Title: RALGAPB, Ral GTPase activating protein non-catalytic beta subunit, Chlorocebus sabaeus

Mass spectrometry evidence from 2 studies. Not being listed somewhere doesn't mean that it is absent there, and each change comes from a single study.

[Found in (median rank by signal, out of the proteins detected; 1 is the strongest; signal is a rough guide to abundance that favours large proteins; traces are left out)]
* COS-7 cells: #3900 of 7900 (1 study)
* Vero E6 cells (Chlorocebus sabaeus with Severe acute respiratory syndrome coronavirus 2): #4200 of 6100 (1 study)
* Vero E6 cells: #4300 of 6100 (1 study)